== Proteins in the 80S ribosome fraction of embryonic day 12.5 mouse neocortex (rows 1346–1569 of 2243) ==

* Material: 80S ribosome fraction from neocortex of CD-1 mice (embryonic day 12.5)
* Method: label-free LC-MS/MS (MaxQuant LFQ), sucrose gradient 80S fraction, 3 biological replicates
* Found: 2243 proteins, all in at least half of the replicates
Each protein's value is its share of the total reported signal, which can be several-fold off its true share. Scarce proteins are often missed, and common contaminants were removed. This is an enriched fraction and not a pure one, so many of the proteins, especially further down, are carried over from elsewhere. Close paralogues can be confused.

ATP-binding cassette sub-family E member 1 (Abce1) [P61222]: 38 ppm, usual location: cytoplasm and mitochondrion; NADH dehydrogenase [ubiquinone] 1 beta subcomplex subunit 6 (Ndufb6) [Q3UIU2]: 38 ppm, usual location: mitochondrion; E3 ubiquitin-protein ligase RMND5A (Rmnd5a) [Q80YQ8]: 37 ppm, usual location: nucleus and nucleoplasm; Platelet-activating factor acetylhydrolase IB subunit beta (Pafah1b1) [P63005]: 37 ppm, usual location: cytoplasm and cytoskeleton; Calcium uniporter protein, mitochondrial (Mcu) [Q3UMR5]: 37 ppm, usual location: mitochondrion; Structural maintenance of chromosomes protein 3 (Smc3) [Q9CW03]: 37 ppm, usual location: nucleus and chromosome; Zinc finger protein ubi-d4 (Dpf2) [Q61103]: 37 ppm, usual location: nucleus and cytoplasm; Cleavage and polyadenylation specificity factor subunit 5 (Nudt21) [Q9CQF3]: 37 ppm, usual location: nucleus and cytoplasm; Solute carrier family 4 (anion exchanger), member 1, adaptor protein (Slc4a1ap) [E9Q585]: 37 ppm; Peroxisomal targeting signal 1 receptor (Pex5) [O09012]: 37 ppm, usual location: cytoplasm and cytosol.
Splicing factor U2AF 35 kDa subunit (U2af1) [Q9D883]: 37 ppm, usual location: nucleus; C2 domain-containing protein 5 (C2cd5) [Q7TPS5]: 37 ppm, usual location: cytoplasmic vesicle membrane and cytoplasm; Zinc finger protein 871 (Zfp871) [Q80XN4]: 37 ppm; Long-chain fatty acid transport protein 4 (Slc27a4) [Q91VE0]: 37 ppm, usual location: endoplasmic reticulum; Signal peptide peptidase (Hm13) [Q9D8V0]: 37 ppm, usual location: endoplasmic reticulum and membrane; Ragulator complex protein LAMTOR1 (Lamtor1) [Q9CQ22]: 37 ppm, usual location: lysosome and late endosome membrane; Pyrroline-5-carboxylate reductase 3 (Pycr3) [Q9DCC4]: 37 ppm, usual location: cytoplasm; Serine/arginine repetitive matrix protein 1 (Srrm1) [Q52KI8]: 37 ppm, usual location: nucleus; Membrane-bound acylglycerophosphatidylinositol O-acyltransferase MBOAT7 (Mboat7) [Q8CHK3]: 37 ppm, usual location: endoplasmic reticulum; RING finger protein 214 (Rnf214) [Q8BFU3]: 37 ppm.
Pre-mRNA-processing factor 40 homolog A (Prpf40a) [Q9R1C7]: 36 ppm, usual location: nucleus; cAMP-dependent protein kinase catalytic subunit alpha (Prkaca) [P05132]: 36 ppm, usual location: cytoplasm and cell membrane; Serine/threonine-protein phosphatase PP1-beta catalytic subunit (Ppp1cb) [P62141]: 36 ppm, usual location: cytoplasm and nucleus; Zinc finger RNA-binding protein (Zfr) [O88532]: 36 ppm, usual location: nucleus and cytoplasm; X-ray repair cross-complementing protein 5 (Xrcc5) [P27641]: 36 ppm, usual location: nucleus and nucleolus; Exosome complex component RRP45 (Exosc9) [Q9JHI7]: 36 ppm, usual location: cytoplasm and nucleus; La-related protein 4 (Larp4) [Q8BWW4]: 36 ppm, usual location: cytoplasm and stress granule; Exosome complex component RRP41 (Exosc4) [Q921I9]: 36 ppm, usual location: cytoplasm and nucleus; Casein kinase I isoform epsilon (Csnk1e) [Q9JMK2]: 36 ppm, usual location: cytoplasm and nucleus; Thioredoxin-related transmembrane protein 1 (Tmx1) [Q8VBT0]: 36 ppm, usual location: endoplasmic reticulum and mitochondrion.
Ankyrin repeat and LEM domain-containing protein 2 (Ankle2) [Q6P1H6]: 36 ppm, usual location: endoplasmic reticulum; Heterogeneous nuclear ribonucleoprotein A1 (Hnrnpa1) [P49312]: 36 ppm, usual location: nucleus and cytoplasm; Anoctamin-10 (Ano10) [Q8BH79]: 36 ppm, usual location: cell membrane; MICOS complex subunit Mic25 (Chchd6) [Q91VN4]: 36 ppm, usual location: mitochondrion; Kelch-like ECH-associated protein 1 (Keap1) [Q9Z2X8]: 36 ppm, usual location: cytoplasm and nucleus; Mast/stem cell growth factor receptor Kit (Kit) [P05532]: 36 ppm, usual location: cell membrane and cytoplasm; Chromatin target of PRMT1 protein (Chtop) [Q9CY57]: 35 ppm, usual location: nucleus and nucleolus; Histone deacetylase complex subunit SAP18 (Sap18) [O55128]: 35 ppm, usual location: nucleus and cytoplasm; Striatin-interacting protein 1 (Strip1) [Q8C079]: 35 ppm, usual location: cytoplasm; V-type proton ATPase subunit S1 (Atp6ap1) [Q9R1Q9]: 35 ppm, usual location: endoplasmic reticulum and cytoplasmic vesicle.
COP9 signalosome complex subunit 8 (Cops8) [Q8VBV7]: 35 ppm, usual location: cytoplasm and nucleus; Gamma-tubulin complex component 4 (Tubgcp4) [Q9D4F8]: 35 ppm, usual location: cytoplasm and cytoskeleton; NADH dehydrogenase [ubiquinone] 1 subunit C2 (Ndufc2) [Q9CQ54]: 35 ppm, usual location: mitochondrion; 182 kDa tankyrase-1-binding protein (Tnks1bp1) [P58871]: 35 ppm, usual location: nucleus and cytoplasm; Protein MON2 homolog (Mon2) [Q80TL7]: 35 ppm, usual location: early endosome membrane; Cullin-4A (Cul4a) [Q3TCH7]: 35 ppm; H(+)/Cl(-) exchange transporter 6 (Clcn6) [O35454]: 35 ppm, usual location: late endosome membrane; Protein lin-7 homolog C (Lin7c) [O88952]: 35 ppm, usual location: cell membrane and basolateral cell membrane; ATP-dependent RNA helicase DDX24 (Ddx24) [Q9ESV0]: 35 ppm, usual location: cytoplasm and nucleus; Protein OS-9 (Os9) [Q8K2C7]: 35 ppm, usual location: endoplasmic reticulum.
NIF3-like protein 1 (Nif3l1) [Q9EQ80]: 35 ppm, usual location: cytoplasm and nucleus; Reticulon-4 (Rtn4) [Q99P72]: 34 ppm, usual location: endoplasmic reticulum and cell membrane; Glutamate--cysteine ligase regulatory subunit (Gclm) [O09172]: 34 ppm; Large ribosomal subunit protein bL34m (Mrpl34) [Q99N91]: 34 ppm, usual location: mitochondrion; AP-1 complex subunit gamma-1 (Ap1g1) [P22892]: 34 ppm, usual location: Golgi and cytoplasmic vesicle; Acetyl-CoA carboxylase 2 (Acacb) [E9Q4Z2]: 34 ppm, usual location: mitochondrion; Protein RER1 (Rer1) [Q9CQU3]: 34 ppm, usual location: Golgi; Matrin-3 (Matr3) [Q8K310]: 34 ppm, usual location: nucleus; Peptidyl-prolyl cis-trans isomerase B (Ppib) [P24369]: 34 ppm, usual location: endoplasmic reticulum and melanosome; GPI-anchor transamidase (Pigk) [Q9CXY9]: 34 ppm, usual location: endoplasmic reticulum.
Death-associated protein kinase 1 (Dapk1) [Q80YE7]: 33 ppm; Insulin receptor (Insr) [P15208]: 33 ppm, usual location: cell membrane and recycling endosome membrane; Isocitrate dehydrogenase [NAD] subunit gamma 1, mitochondrial (Idh3g) [P70404]: 33 ppm, usual location: mitochondrion; Receptor-type tyrosine-protein phosphatase zeta (Ptprz1) [B9EKR1]: 33 ppm, usual location: cell membrane and secreted; CCR4-NOT transcription complex subunit 3 (Cnot3) [Q8K0V4]: 33 ppm, usual location: nucleus and cytoplasm; Mitochondrial Rho GTPase 1 (Rhot1) [Q8BG51]: 33 ppm, usual location: mitochondrion; Interferon-stimulated 20 kDa exonuclease-like 2 (Isg20l2) [Q3U1G5]: 33 ppm, usual location: nucleus and nucleolus; Paired amphipathic helix protein Sin3a (Sin3a) [Q60520]: 33 ppm, usual location: nucleus and nucleolus; CST complex subunit STN1 (Stn1) [Q8K2X3]: 33 ppm, usual location: nucleus and chromosome; BRI3-binding protein (Bri3bp) [Q8BXV2]: 33 ppm, usual location: mitochondrion.
Isocitrate dehydrogenase [NAD] subunit alpha, mitochondrial (Idh3a) [Q9D6R2]: 33 ppm, usual location: mitochondrion; Phospholipid-transporting ATPase 11C (Atp11c) [Q9QZW0]: 33 ppm, usual location: cell membrane and endoplasmic reticulum; Exocyst complex component 4 (Exoc4) [O35382]: 33 ppm, usual location: midbody and midbody ring; Carbonic anhydrase 14 (Ca14) [Q9WVT6]: 33 ppm, usual location: membrane; DNA-directed RNA polymerases I and III subunit RPAC1 (Polr1c) [P52432]: 33 ppm, usual location: nucleus and cytoplasm; Nuclear valosin-containing protein-like (Nvl) [Q9DBY8]: 33 ppm, usual location: nucleus and nucleolus; 17S U2 SnRNP complex component HTATSF1 (Htatsf1) [Q8BGC0]: 32 ppm, usual location: nucleus and chromosome; 7SK snRNA methylphosphate capping enzyme (Mepce) [Q8K3A9]: 32 ppm, usual location: nucleus; Cytochrome c oxidase subunit 6C (Cox6c) [Q9CPQ1]: 32 ppm, usual location: mitochondrion; Retinoblastoma-binding protein 5 (Rbbp5) [Q8BX09]: 32 ppm, usual location: nucleus.
Glycine dehydrogenase (decarboxylating), mitochondrial (Gldc) [Q91W43]: 32 ppm, usual location: mitochondrion; E3 ubiquitin-protein ligase MARCHF5 (Marchf5) [Q3KNM2]: 32 ppm, usual location: mitochondrion and endoplasmic reticulum; Vigilin (Hdlbp) [Q8VDJ3]: 32 ppm, usual location: cytoplasm and nucleus; Ceramide synthase 6 (Cers6) [Q8C172]: 32 ppm, usual location: endoplasmic reticulum; S1 RNA-binding domain-containing protein 1 (Srbd1) [Q497V5]: 32 ppm; Double-strand-break repair protein rad21 homolog (Rad21) [Q61550]: 32 ppm, usual location: nucleus and chromosome; Leucine-rich repeat transmembrane protein FLRT2 (Flrt2) [Q8BLU0]: 32 ppm, usual location: cell membrane and endoplasmic reticulum; Oxysterol-binding protein-related protein 11 (Osbpl11) [Q8CI95]: 32 ppm, usual location: late endosome membrane and Golgi; Fibroblast growth factor receptor 3 (Fgfr3) [Q61851]: 32 ppm, usual location: cell membrane and cytoplasmic vesicle; Phosducin-like protein (Pdcl) [Q9DBX2]: 32 ppm, usual location: cell projection and cilium.
Phosphatidylinositol-3-phosphatase SAC1 (Sacm1l) [Q9EP69]: 32 ppm, usual location: endoplasmic reticulum and Golgi; H/ACA ribonucleoprotein complex subunit DKC1 (Dkc1) [Q9ESX5]: 32 ppm, usual location: nucleus and nucleolus; Gem-associated protein 8 (Gemin8) [Q8BHE1]: 32 ppm, usual location: nucleus and gem; Stathmin (Stmn1) [P54227]: 31 ppm, usual location: cytoplasm and cytoskeleton; Protein YIF1B (Yif1b) [Q9CX30]: 31 ppm, usual location: endoplasmic reticulum and Golgi; Protein yippee-like 5 (Ypel5) [P62700]: 31 ppm, usual location: nucleus and cytoplasm; Mannosyl-oligosaccharide glucosidase (Mogs) [Q80UM7]: 31 ppm, usual location: endoplasmic reticulum; REST corepressor 2 (Rcor2) [Q8C796]: 31 ppm, usual location: nucleus; Ribosome biogenesis regulatory protein homolog (Rrs1) [Q9CYH6]: 31 ppm, usual location: nucleus and nucleolus; Protein FAM91A1 (Fam91a1) [Q3UVG3]: 31 ppm, usual location: Golgi and cytoplasmic vesicle.
DNA-directed RNA polymerase I subunit RPA1 (Polr1a) [O35134]: 31 ppm, usual location: nucleus and nucleolus; RISC-loading complex subunit TARBP2 (Tarbp2) [P97473]: 31 ppm, usual location: cytoplasm and perinuclear region; Ciliary neurotrophic factor receptor subunit alpha (Cntfr) [O88507]: 31 ppm, usual location: cell membrane; Myotubularin-related protein 5 (Sbf1) [Q6ZPE2]: 31 ppm, usual location: cytoplasm and perinuclear region; Alkyldihydroxyacetonephosphate synthase, peroxisomal (Agps) [Q8C0I1]: 31 ppm, usual location: peroxisome; Microtubule-actin cross-linking factor 1, isoforms 1/2/3/4 (Macf1) [Q9QXZ0]: 31 ppm, usual location: cytoplasm and cytoskeleton; POZ (BTB) and AT hook-containing zinc finger 1 (Patz1) [Q5NBY9]: 31 ppm, usual location: nucleus; Syntaxin-18 (Stx18) [Q8VDS8]: 31 ppm, usual location: endoplasmic reticulum and Golgi; R3H domain-containing protein 4 (R3hdm4) [Q4VBF2]: 31 ppm, usual location: nucleus; Actin-related protein 2/3 complex subunit 3 (Arpc3) [Q9JM76]: 31 ppm, usual location: cytoplasm and cytoskeleton.
Serine/threonine-protein kinase ATR (Atr) [Q9JKK8]: 31 ppm, usual location: nucleus and chromosome; DNA-directed RNA polymerase III subunit RPC2 (Polr3b) [P59470]: 31 ppm, usual location: nucleus and cytoplasm; Cysteine--tRNA ligase, cytoplasmic (Cars1) [Q9ER72]: 31 ppm, usual location: cytoplasm; Histone-arginine methyltransferase CARM1 (Carm1) [Q9WVG6]: 31 ppm, usual location: nucleus and cytoplasm; Actinin alpha 4 (Actn4) [A0A1L1SV25]: 30 ppm; Elongin-C (Eloc) [P83940]: 30 ppm, usual location: nucleus; Large ribosomal subunit protein bL35m (Mrpl35) [Q9CQL6]: 30 ppm, usual location: mitochondrion; Dolichyl-diphosphooligosaccharide--protein glycosyltransferase subunit TUSC3 (Tusc3) [Q8BTV1]: 30 ppm, usual location: endoplasmic reticulum; Poly [ADP-ribose] polymerase 1 (Parp1) [P11103]: 30 ppm, usual location: chromosome and nucleus; Ragulator complex protein LAMTOR5 (Lamtor5) [Q9D1L9]: 30 ppm, usual location: lysosome and cytoplasm.
General transcription factor 3C polypeptide 5 (Gtf3c5) [Q8R2T8]: 30 ppm, usual location: nucleus; mRNA-decapping enzyme 1A (Dcp1a) [Q91YD3]: 30 ppm, usual location: cytoplasm and p-body; Protein C-mannosyl-transferase DPY19L1 (Dpy19l1) [A6X919]: 30 ppm, usual location: endoplasmic reticulum; Splicing factor 3A subunit 3 (Sf3a3) [Q9D554]: 30 ppm, usual location: nucleus; GATOR2 complex protein MIOS (Mios) [Q8VE19]: 30 ppm, usual location: lysosome; IgE-binding protein (Iap) [P03975]: 30 ppm; Integrator complex subunit 14 (Ints14) [Q8R3P6]: 30 ppm, usual location: nucleus; DEAH (Asp-Glu-Ala-His) box polypeptide 37 (Dhx37) [Q6NZL1]: 30 ppm; C-Jun-amino-terminal kinase-interacting protein 3 (Mapk8ip3) [Q9ESN9]: 30 ppm, usual location: cytoplasm and Golgi; PHD finger-like domain-containing protein 5A (Phf5a) [P83870]: 30 ppm, usual location: nucleus.
Podocalyxin (Podxl) [Q9R0M4]: 30 ppm, usual location: apical cell membrane and cell projection; Translation initiation factor eIF2B subunit gamma (Eif2b3) [B1AUN2]: 30 ppm; Cyclin-dependent kinase 2-associated protein 1 (Cdk2ap1/Cdk2ap2) [O35207]: 30 ppm, usual location: nucleus and chromosome; DNA ligase 3 (Lig3) [P97386]: 30 ppm, usual location: nucleus; Tyrosine-protein kinase transmembrane receptor ROR2 (Ror2) [Q9Z138]: 30 ppm, usual location: cell membrane; Cytoplasmic FMR1-interacting protein 1 (Cyfip1) [Q7TMB8]: 30 ppm, usual location: cytoplasm and perinuclear region; Putative RNA-binding protein Luc7-like 2 (Luc7l2) [Q7TNC4]: 29 ppm, usual location: nucleus and nucleoplasm; Prefoldin subunit 2 (Pfdn2) [O70591]: 29 ppm, usual location: nucleus and cytoplasm; Ras-related protein Rab-21 (Rab21) [P35282]: 29 ppm, usual location: endoplasmic reticulum and Golgi; Serine/threonine-protein kinase DCLK1 (Dclk1) [Q9JLM8]: 29 ppm.
DNA polymerase delta catalytic subunit (Pold1) [P52431]: 29 ppm, usual location: nucleus; Brefeldin A-inhibited guanine nucleotide-exchange protein 1 (Arfgef1) [G3X9K3]: 29 ppm, usual location: cytoplasm and perinuclear region; Thymosin beta-10 (Tmsb10) [Q6ZWY8]: 29 ppm, usual location: cytoplasm and cytoskeleton; Zinc finger protein 48 (Znf48) [Q3US17]: 29 ppm, usual location: nucleus; Pre-mRNA-splicing factor SYF1 (Xab2) [Q9DCD2]: 29 ppm, usual location: nucleus; Mitochondrial import receptor subunit TOM20 homolog (Tomm20) [Q9DCC8]: 29 ppm, usual location: mitochondrion; Choline transporter-like protein 2 (Slc44a2) [Q8BY89]: 28 ppm, usual location: cell membrane and mitochondrion; Gephyrin (Gphn) [Q8BUV3]: 28 ppm, usual location: postsynaptic cell membrane and cell membrane; Vacuolar ATPase assembly protein VMA22 (Vma22) [Q8VE99]: 28 ppm, usual location: endosome and lysosome; U6 snRNA-associated Sm-like protein LSm6 (Lsm6) [P62313]: 28 ppm, usual location: cytoplasm and nucleus.
Cullin-2 (Cul2) [Q9D4H8]: 28 ppm, usual location: nucleus; Sorbin and SH3 domain-containing protein 2 (Sorbs2) [Q3UTJ2]: 28 ppm, usual location: cytoplasm and perinuclear region; General transcription factor 3C polypeptide 2 (Gtf3c2) [D3Z7I0]: 28 ppm; Protein phosphatase 1L (Ppm1l) [Q8BHN0]: 28 ppm, usual location: membrane; Disintegrin and metalloproteinase domain-containing protein 10 (Adam10) [O35598]: 28 ppm, usual location: cell membrane and Golgi; V-type proton ATPase subunit G 1 (Atp6v1g1) [Q9CR51]: 28 ppm, usual location: apical cell membrane; Golgi-resident adenosine 3',5'-bisphosphate 3'-phosphatase (Bpnt2) [Q80V26]: 28 ppm, usual location: Golgi; Delta-1-pyrroline-5-carboxylate synthase (Aldh18a1) [Q9Z110]: 28 ppm, usual location: mitochondrion; Kinesin-1 heavy chain (Kif5b) [Q61768]: 28 ppm, usual location: cytoplasm and cytoskeleton; THO complex subunit 3 (Thoc3) [Q8VE80]: 28 ppm, usual location: nucleus.
Bifunctional purine biosynthesis protein ATIC (Atic) [Q9CWJ9]: 28 ppm, usual location: cytoplasm and cytosol; Cell adhesion molecule-related/down-regulated by oncogenes (Cdon) [Q32MD9]: 28 ppm, usual location: cell membrane; DDB1- and CUL4-associated factor 7 (Dcaf7) [P61963]: 28 ppm, usual location: cytoplasm and nucleus; Integrator complex subunit 13 (IntS13) [Q8QZV7]: 28 ppm, usual location: nucleus and cytoplasm; Neutral amino acid transporter A (Slc1a4) [O35874]: 28 ppm, usual location: membrane and melanosome; Monocarboxylate transporter 1 (Slc16a1) [P53986]: 28 ppm, usual location: cell membrane and basolateral cell membrane; IQ motif and SEC7 domain-containing protein 1 (Iqsec1) [Q8R0S2]: 28 ppm, usual location: cytoplasm and nucleus; Nuclear receptor coactivator 4 (Ncoa4) [Q5U4H9]: 27 ppm, usual location: cytoplasmic vesicle and autophagosome; CDKN2A-interacting protein (Cdkn2aip) [Q8BI72]: 27 ppm, usual location: nucleus and nucleoplasm; Macrophage mannose receptor 1 (Mrc1) [Q61830]: 27 ppm, usual location: endosome membrane and cell membrane.
Mitochondrial fission 1 protein (Fis1) [Q9CQ92]: 27 ppm, usual location: mitochondrion and peroxisome; 1-acyl-sn-glycerol-3-phosphate acyltransferase gamma (Agpat3) [Q9D517]: 27 ppm, usual location: endoplasmic reticulum and nucleus; WD repeat-containing protein 81 (Wdr81) [Q5ND34]: 27 ppm, usual location: early endosome membrane and late endosome membrane; Isocitrate dehydrogenase [NADP], mitochondrial (Idh2) [P54071]: 27 ppm, usual location: mitochondrion; Alpha-mannosidase 2C1 (Man2c1) [Q91W89]: 27 ppm, usual location: cytoplasm; Disks large homolog 1 (Dlg1) [Q811D0]: 27 ppm, usual location: cell membrane and basolateral cell membrane; Guanine nucleotide-binding protein-like 3-like protein (Gnl3l) [Q6PGG6]: 27 ppm, usual location: nucleus and nucleolus; BTB/POZ domain-containing protein 1 (Btbd1) [P58544]: 27 ppm, usual location: cytoplasm; Alpha-adducin (Add1) [F8WGR0]: 27 ppm; CCR4-NOT transcription complex subunit 10 (Cnot10) [Q8BH15]: 27 ppm, usual location: cytoplasm and nucleus.
Acyl-CoA-binding domain-containing protein 5 (Acbd5) [A0A2I3BRB9]: 27 ppm; RAD50-interacting protein 1 (Rint1) [Q8BZ36]: 27 ppm, usual location: cytoplasm and endoplasmic reticulum; Eukaryotic translation initiation factor 5A-1 (Eif5a) [P63242]: 26 ppm, usual location: cytoplasm and nucleus; Protein transport protein Sec31A (Sec31a) [Q3UPL0]: 26 ppm, usual location: cytoplasm and cytoplasmic vesicle; Zinc finger CCHC domain-containing protein 8 (Zcchc8) [Q9CYA6]: 26 ppm, usual location: nucleus and nucleoplasm; Exosome complex component MTR3 (Exosc6) [Q8BTW3]: 26 ppm, usual location: cytoplasm and nucleus; p21-activated protein kinase-interacting protein 1 (Pak1ip1) [Q9DCE5]: 26 ppm, usual location: nucleus and nucleolus; Coiled-coil domain-containing protein 22 (Ccdc22) [Q9JIG7]: 26 ppm, usual location: endosome and cytoplasm; Adhesion G-protein coupled receptor G1 (Adgrg1) [Q8K209]: 26 ppm, usual location: cell membrane and secreted; Serine/threonine-protein phosphatase 6 catalytic subunit (Ppp6c) [Q9CQR6]: 26 ppm, usual location: mitochondrion and cytoplasm.
Sickle tail protein (Skt) [A2AQ25]: 26 ppm, usual location: cytoplasm and cytoskeleton; COP9 signalosome complex subunit 7a (Cops7a) [Q9CZ04]: 26 ppm, usual location: cytoplasm and nucleus; Guided entry of tail-anchored proteins factor CAMLG (Camlg) [P49070]: 26 ppm, usual location: endoplasmic reticulum; Torsin-1A-interacting protein 1 (Tor1aip1) [Q921T2]: 26 ppm, usual location: nucleus; Suppressor of SWI4 1 homolog (Ppan) [Q91YU8]: 26 ppm, usual location: nucleus and nucleolus; Proliferating cell nuclear antigen (Pcna) [P17918]: 26 ppm, usual location: nucleus; Guanine nucleotide-binding protein subunit alpha-13 (Gna13) [P27601]: 26 ppm, usual location: membrane and melanosome; Ras-related protein Rap-2b (Rap2b) [P61226]: 26 ppm, usual location: recycling endosome membrane; Proteasome activator complex subunit 3 (Psme3) [P61290]: 25 ppm, usual location: nucleus and cytoplasm; Alpha-aminoadipic semialdehyde dehydrogenase (Aldh7a1) [Q9DBF1]: 25 ppm, usual location: cytoplasm and cytosol.
Leucine-rich repeat transmembrane protein FLRT3 (Flrt3) [Q8BGT1]: 25 ppm, usual location: cell membrane and presynaptic cell membrane; SUN domain-containing protein 2 (Sun2) [Q8BJS4]: 25 ppm, usual location: nucleus and endosome membrane; Exosome complex component RRP43 (Exosc8) [Q9D753]: 25 ppm, usual location: cytoplasm and nucleus; Protein YIPF5 (Yipf5) [Q9EQQ2]: 25 ppm, usual location: Golgi and cytoplasmic vesicle; Engulfment and cell motility protein 2 (Elmo2) [Q8BHL5]: 25 ppm, usual location: cytoplasm and cytosol; Immunoglobulin superfamily member 3 (Igsf3) [Q6ZQA6]: 25 ppm, usual location: membrane; Low-density lipoprotein receptor-related protein 1B (Lrp1b) [Q9JI18]: 25 ppm, usual location: membrane; VIP36-like protein (Lman2l) [P59481]: 25 ppm, usual location: endoplasmic reticulum and Golgi; Endoplasmic reticulum-Golgi intermediate compartment protein 3 (Ergic3) [Q9CQE7]: 25 ppm, usual location: endoplasmic reticulum and Golgi; ADP-ribosylation factor 4 (Arf4) [P61750]: 25 ppm, usual location: Golgi and membrane.
Hsp90 co-chaperone Cdc37 (Cdc37) [Q61081]: 25 ppm, usual location: cytoplasm; Bcl-2-like protein 13 (Bcl2l13) [P59017]: 25 ppm, usual location: mitochondrion; DDB1- and CUL4-associated factor 8 (Dcaf8) [Q8N7N5]: 25 ppm, usual location: nucleus and cytoplasm; Prefoldin subunit 3 (Vbp1) [P61759]: 25 ppm, usual location: cytoplasm and nucleus; Transducin beta-like protein 2 (Tbl2) [Q9R099]: 25 ppm; SAFB-like transcription modulator (Sltm) [Q8CH25]: 25 ppm, usual location: nucleus; Core histone macro-H2A.1 (Macroh2a1) [Q9QZQ8]: 25 ppm, usual location: nucleus and chromosome; Protein GOLM2 (Golm2) [Q6P2L7]: 24 ppm, usual location: membrane; Caveolin-1 (Cav1) [P49817]: 24 ppm, usual location: Golgi and cell membrane; Exosome complex component RRP40 (Exosc3) [Q7TQK4]: 24 ppm, usual location: cytoplasm and nucleus.
Tumor protein D54 (Tpd52l2) [Q9CYZ2]: 24 ppm; Protein LSM14 homolog A (Lsm14a) [Q8K2F8]: 24 ppm, usual location: cytoplasm and p-body; Coiled-coil domain-containing protein 93 (Ccdc93) [Q7TQK5]: 24 ppm, usual location: early endosome; DNA mismatch repair protein Msh2 (Msh2) [P43247]: 24 ppm, usual location: nucleus and chromosome.